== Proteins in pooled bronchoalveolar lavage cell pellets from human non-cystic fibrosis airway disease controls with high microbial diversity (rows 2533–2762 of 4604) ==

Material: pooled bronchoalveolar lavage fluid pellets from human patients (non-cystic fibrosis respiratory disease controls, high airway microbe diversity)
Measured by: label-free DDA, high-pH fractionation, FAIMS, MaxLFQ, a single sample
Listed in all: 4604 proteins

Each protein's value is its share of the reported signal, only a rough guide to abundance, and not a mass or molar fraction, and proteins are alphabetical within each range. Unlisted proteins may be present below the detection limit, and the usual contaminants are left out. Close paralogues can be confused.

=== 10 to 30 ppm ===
Symbol	Accession	Protein
ACAD9	Q9H845	Complex I assembly factor ACAD9, mitochondrial
ACAT2	Q9BWD1	Acetyl-CoA acetyltransferase, cytosolic
ACSL3	O95573	Fatty acid CoA ligase Acsl3
ADPRS	Q9NX46	ADP-ribosylhydrolase ARH3
AFG2A	Q8NB90	ATPase family gene 2 protein homolog A
AKAP9	Q99996	A-kinase anchor protein 9
ALG1	Q9BT22	Chitobiosyldiphosphodolichol beta-mannosyltransferase
AMDHD2	Q9Y303	N-acetylglucosamine-6-phosphate deacetylase
AP1G2	O75843	AP-1 complex subunit gamma-like 2
AP2A2	O94973	AP-2 complex subunit alpha-2
ARFGEF3	Q5TH69	Brefeldin A-inhibited guanine nucleotide-exchange protein 3
ARHGAP25	P42331	Rho GTPase-activating protein 25
ARHGEF18	Q6ZSZ5	Rho guanine nucleotide exchange factor 18
ARMC6	Q6NXE6	Armadillo repeat-containing protein 6
ARPC1A	Q92747	Actin-related protein 2/3 complex subunit 1A
ARRB1	P49407	Beta-arrestin-1
ARRDC1	Q8N5I2	Arrestin domain-containing protein 1
ATP11A	P98196	Phospholipid-transporting ATPase IH
ATP5IF1	Q9UII2	ATPase inhibitor, mitochondrial
ATXN3	P54252	Ataxin-3
B3GNT8	Q7Z7M8	UDP-GlcNAc:betaGal beta-1,3-N-acetylglucosaminyltransferase 8
BABAM1	Q9NWV8	BRISC and BRCA1-A complex member 1
BBS2	Q9BXC9	BBSome complex member BBS2
BCKDHB	P21953	2-oxoisovalerate dehydrogenase subunit beta, mitochondrial
BORCS7	Q96B45	BLOC-1-related complex subunit 7
BUB3	O43684	Mitotic checkpoint protein BUB3
C11orf54	Q9H0W9	Ester hydrolase C11orf54
C2	P06681	Complement C2
CAPRIN1	Q14444	Caprin-1
CAPSL	Q8WWF8	Calcyphosin-like protein
CARS2	Q9HA77	Probable cysteine--tRNA ligase, mitochondrial
CASP4	P49662	Caspase-4
CCDC146	Q8IYE0	Coiled-coil domain-containing protein 146
CDHR4	A6H8M9	Cadherin-related family member 4
CEPT1	Q9Y6K0	Choline/ethanolaminephosphotransferase 1
CFAP107	Q8N1D5	Cilia- and flagella-associated protein 107
CFAP206	Q8IYR0	Cilia- and flagella-associated protein 206
CHI3L1	P36222	Chitinase-3-like protein 1
CIBAR2	A0A1X7SC74	CBY1-interacting BAR domain-containing protein 2
CISD2	Q8N5K1	CDGSH iron-sulfur domain-containing protein 2
CKMT1A	P12532	Creatine kinase U-type, mitochondrial
CLEC12A	Q5QGZ9	C-type lectin domain family 12 member A
CLNS1A	P54105	Methylosome subunit pICln
CLPB	Q9H078	Mitochondrial disaggregase
CLXN	Q9HAE3	Calaxin
COL6A1	P12109	Collagen alpha-1(VI) chain
COMMD2	Q86X83	COMM domain-containing protein 2
COPS7A	Q9UBW8	COP9 signalosome complex subunit 7a
CRACDL	Q6NV74	CRACD-like protein
CRLF3	Q8IUI8	Cytokine receptor-like factor 3
CTSA	P10619	Lysosomal protective protein
CUL1	Q13616	Cullin-1
CYB5D1	Q6P9G0	Cytochrome b5 domain-containing protein 1
CYBC1	Q9BQA9	Cytochrome b-245 chaperone 1
DAPP1	Q9UN19	Dual adapter for phosphotyrosine and 3-phosphotyrosine and 3-phosphoinositide
DCAF7	P61962	DDB1- and CUL4-associated factor 7
DCXR	Q7Z4W1	L-xylulose reductase
DDB1	Q16531	DNA damage-binding protein 1
DDX21	Q9NR30	Nucleolar RNA helicase 2
DHRS7B	Q6IAN0	Dehydrogenase/reductase SDR family member 7B
DICER1	Q9UPY3	Endoribonuclease Dicer
DIS3L2	Q8IYB7	DIS3-like exonuclease 2
DNAAF5	Q86Y56	Dynein axonemal assembly factor 5
DNAH1	Q9P2D7	Dynein axonemal heavy chain 1
DNAH10	A0A669KB38	Dynein axonemal heavy chain 10
DNAH12	E9PG32	Dynein axonemal heavy chain 12
DOK1	Q99704	Docking protein 1
DPP3	Q9NY33	Dipeptidyl peptidase 3
DPP9	Q86TI2	Dipeptidyl peptidase 9
DPYSL3	Q14195	Dihydropyrimidinase-related protein 3
DRG1	Q9Y295	Developmentally-regulated GTP-binding protein 1
DYNLT1	P63172	Dynein light chain Tctex-type 1
EEF1E1	O43324	Eukaryotic translation elongation factor 1 epsilon-1
EIF2B4	Q9UI10	Translation initiation factor eIF2B subunit delta
EIF3B	P55884	Eukaryotic translation initiation factor 3 subunit B
EIF4E	P06730	Eukaryotic translation initiation factor 4E
ELMOD2	Q8IZ81	ELMO domain-containing protein 2
EML3	Q32P44	Echinoderm microtubule-associated protein-like 3
EPHX2	P34913	Bifunctional epoxide hydrolase 2
EPN1	Q9Y6I3	Epsin-1
ESYT2	A0FGR8	Extended synaptotagmin-2
ETV6	P41212	Transcription factor ETV6
EXOC5	O00471	Exocyst complex component 5
EXOC8	Q8IYI6	Exocyst complex component 8
F11R	Q9Y624	Junctional adhesion molecule A
F7	P08709	Coagulation factor VII
F9	P00740	Coagulation factor IX
FGD5	Q6ZNL6	FYVE, RhoGEF and PH domain-containing protein 5
FKBP11	Q9NYL4	Peptidyl-prolyl cis-trans isomerase FKBP11
FKBP2	P26885	Peptidyl-prolyl cis-trans isomerase FKBP2
FKBP8	Q14318	Peptidyl-prolyl cis-trans isomerase FKBP8
FLAD1	Q8NFF5	FAD synthase
FMNL2	Q96PY5	Formin-like protein 2
FOXK1	P85037	Forkhead box protein K1
FPR1	P21462	fMet-Leu-Phe receptor
FREM2	Q5SZK8	FRAS1-related extracellular matrix protein 2
FUS	P35637	RNA-binding protein FUS
GATD1	Q8NB37	Glutamine amidotransferase-like class 1 domain-containing protein 1
GEMIN5	Q8TEQ6	Gem-associated protein 5
GGA1	Q9UJY5	ADP-ribosylation factor-binding protein GGA1
GGT1	P19440	Glutathione hydrolase 1 proenzyme
GNA11	P29992	Guanine nucleotide-binding protein subunit alpha-11
GOLGB1	Q14789	Golgin subfamily B member 1
GOLPH3	Q9H4A6	Golgi phosphoprotein 3
GUK1	Q16774	Guanylate kinase
H1-10	Q92522	Histone H1.10
HDAC6	Q9UBN7	Protein deacetylase HDAC6
HGH1	Q9BTY7	Protein HGH1 homolog
HINT3	Q9NQE9	Adenosine 5'-monophosphoramidase HINT3
HLA-E	P13747	HLA class I histocompatibility antigen, alpha chain E
HNRNPH2	P55795	Heterogeneous nuclear ribonucleoprotein H2
HPCAL1	P37235	Hippocalcin-like protein 1
HTRA1	Q92743	Serine protease HTRA1
HTRA2	O43464	Serine protease HTRA2, mitochondrial
IDH3B	O43837	Isocitrate dehydrogenase [NAD] subunit beta, mitochondrial
IPO5	O00410	Importin-5
IRF9	Q00978	Interferon regulatory factor 9
IRGQ	Q8WZA9	Immunity-related GTPase family Q protein
ITGA2B	P08514	Integrin alpha-IIb
ITGA3	P26006	Integrin alpha-3
ITGA4	P13612	Integrin alpha-4
JAK1	P23458	Tyrosine-protein kinase JAK1
KCNAB2	Q13303	Voltage-gated potassium channel subunit beta-2
KIAA2013	Q8IYS2	Uncharacterized protein KIAA2013
KIF13A	Q9H1H9	Kinesin-like protein KIF13A
KIF1B	O60333	Kinesin-like protein KIF1B
KPNA6	O60684	Importin subunit alpha-7
LAMTOR2	Q9Y2Q5	Ragulator complex protein LAMTOR2
LARP4B	Q92615	La-related protein 4B
LCK	P06239	Tyrosine-protein kinase Lck
LEG1	Q6P5S2	Protein LEG1 homolog
LMF2	Q9BU23	Lipase maturation factor 2
MAP2K2	P36507	Dual specificity mitogen-activated protein kinase kinase 2
MAP3K2	Q9Y2U5	Mitogen-activated protein kinase kinase kinase 2
MAP4K2	Q12851	Mitogen-activated protein kinase kinase kinase kinase 2
MAP4K4	O95819	Mitogen-activated protein kinase kinase kinase kinase 4
MAP4K5	Q9Y4K4	Mitogen-activated protein kinase kinase kinase kinase 5
METTL26	Q96S19	Methyltransferase-like 26
MINPP1	Q9UNW1	Multiple inositol polyphosphate phosphatase 1
MMUT	P22033	Methylmalonyl-CoA mutase, mitochondrial
MPEG1	Q2M385	Macrophage-expressed gene 1 protein
MROH1	Q8NDA8	Maestro heat-like repeat-containing protein family member 1
MRPL17	Q9NRX2	Large ribosomal subunit protein bL17m
MSH2	P43246	DNA mismatch repair protein Msh2
NBAS	A2RRP1	NBAS subunit of NRZ tethering complex
NDUFS4	O43181	NADH dehydrogenase [ubiquinone] iron-sulfur protein 4, mitochondrial
NECAP2	Q9NVZ3	Adaptin ear-binding coat-associated protein 2
NECTIN2	Q92692	Nectin-2
NHERF2	Q15599	Na(+)/H(+) exchange regulatory cofactor NHE-RF2
NT5C2	P49902	Cytosolic purine 5'-nucleotidase
NUCB2	P80303	Nucleobindin-2
NUMB	P49757	Protein numb homolog
NUTF2	P61970	Nuclear transport factor 2
OAS1	P00973	2'-5'-oligoadenylate synthase 1
OTULINL	Q9NUU6	Inactive ubiquitin thioesterase OTULINL
OXSR1	O95747	Serine/threonine-protein kinase OSR1
PAFAH2	Q99487	Platelet-activating factor acetylhydrolase 2, cytoplasmic
PDP1	Q9P0J1	[Pyruvate dehydrogenase [acetyl-transferring]]-phosphatase 1, mitochondrial
PDS5B	Q9NTI5	Sister chromatid cohesion protein PDS5 homolog B
PFDN1	O60925	Prefoldin subunit 1
PHPT1	Q9NRX4	14 kDa phosphohistidine phosphatase
PHYHD1	Q5SRE7	Phytanoyl-CoA dioxygenase domain-containing protein 1
PI4KA	P42356	Phosphatidylinositol 4-kinase alpha
PIGS	Q96S52	GPI-anchor transamidase component PIGS
PIK3C3	Q8NEB9	Phosphatidylinositol 3-kinase catalytic subunit type 3
PIK3R4	Q99570	Phosphoinositide 3-kinase regulatory subunit 4
PLAA	Q9Y263	Phospholipase A-2-activating protein
PLD1	Q13393	Phospholipase D1
PLXNB2	O15031	Plexin-B2
PLXND1	Q9Y4D7	Plexin-D1
PNPO	Q9NVS9	Pyridoxine-5'-phosphate oxidase
POTEE	Q6S8J3	POTE ankyrin domain family member E
PRB4	P10163	Basic salivary proline-rich protein 4
PRPF38B	Q5VTL8	Pre-mRNA-splicing factor 38B
PSMB8	P28062	Proteasome subunit beta type-8
PTCD3	Q96EY7	Small ribosomal subunit protein mS39
PUF60	Q9UHX1	Poly(U)-binding-splicing factor PUF60
PVR	P15151	Poliovirus receptor
PYCR2	Q96C36	Pyrroline-5-carboxylate reductase 2
QDPR	P09417	Dihydropteridine reductase
RAB12	Q6IQ22	Ras-related protein Rab-12
RAB24	Q969Q5	Ras-related protein Rab-24
RANBP2	P49792	E3 SUMO-protein ligase RanBP2
RANBP9	Q96S59	Ran-binding protein 9
RELCH	Q9P260	RAB11-binding protein RELCH
RPL32	P62910	Large ribosomal subunit protein eL32
RPS6KA5	O75582	Ribosomal protein S6 kinase alpha-5
SBF1	O95248	Myotubularin-related protein 5
SCAMP3	O14828	Secretory carrier-associated membrane protein 3
SCGB1A1	P11684	Uteroglobin
SCRN2	Q96FV2	Secernin-2
SEC24C	P53992	Protein transport protein Sec24C
SEC24D	O94855	Protein transport protein Sec24D
SEC63	Q9UGP8	Translocation protein SEC63 homolog
SFXN5	Q8TD22	Sideroflexin-5
SKP1	P63208	S-phase kinase-associated protein 1
SLC25A22	Q9H936	Mitochondrial glutamate carrier 1
SLC27A2	O14975	Long-chain fatty acid transport protein 2
SMARCC2	Q8TAQ2	SWI/SNF complex subunit SMARCC2
SMPDL3B	Q92485	Acid sphingomyelinase-like phosphodiesterase 3b
SNRNP40	Q96DI7	U5 small nuclear ribonucleoprotein 40 kDa protein
SNRPD2	P62316	Small nuclear ribonucleoprotein Sm D2
SNU13	P55769	NHP2-like protein 1
SPEF2	Q9C093	Sperm flagellar protein 2
SPNS1	Q9H2V7	Protein spinster homolog 1
SRP54	P61011	Signal recognition particle subunit SRP54
STK38L	Q9Y2H1	Serine/threonine-protein kinase 38-like
STX2	P32856	Syntaxin-2
STX3	Q13277	Syntaxin-3
STX4	Q12846	Syntaxin-4
TIMM50	Q3ZCQ8	Mitochondrial import inner membrane translocase subunit TIM50
TM9SF4	Q92544	Transmembrane 9 superfamily member 4
TMPPE	Q6ZT21	Transmembrane protein with metallophosphoesterase domain
TNFAIP8L2	Q6P589	Tumor necrosis factor alpha-induced protein 8-like protein 2
TRIM21	P19474	E3 ubiquitin-protein ligase TRIM21
TRIM22	Q8IYM9	E3 ubiquitin-protein ligase TRIM22
TRIP12	Q14669	E3 ubiquitin-protein ligase TRIP12
TSNAX	Q99598	Translin-associated protein X
TTC5	Q8N0Z6	Tetratricopeptide repeat protein 5
UCHL3	P15374	Ubiquitin carboxyl-terminal hydrolase isozyme L3
UFL1	O94874	E3 UFM1-protein ligase 1
USP8	P40818	Ubiquitin carboxyl-terminal hydrolase 8
VCPIP1	Q96JH7	Deubiquitinating protein VCPIP1
VPS26B	Q4G0F5	Vacuolar protein sorting-associated protein 26B
VPS37C	A5D8V6	Vacuolar protein sorting-associated protein 37C
VSIR	Q9H7M9	V-type immunoglobulin domain-containing suppressor of T-cell activation
VWA3B	Q502W6	von Willebrand factor A domain-containing protein 3B
VWA8	A3KMH1	von Willebrand factor A domain-containing protein 8
WASHC2A	Q641Q2	WASH complex subunit 2A
YME1L1	Q96TA2	ATP-dependent zinc metalloprotease YME1L1